**Cer 17:0;O2/23:0;O**

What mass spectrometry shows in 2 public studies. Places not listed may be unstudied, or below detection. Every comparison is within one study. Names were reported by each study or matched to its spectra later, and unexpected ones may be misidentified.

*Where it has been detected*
* aerial parts (Arabidopsis thaliana) — 1 study
* whole body (Haemonchus contortus) — 1 study
* aerial parts (Oryza sativa) — 1 study
* aerial parts (Solanum melongena) — 1 study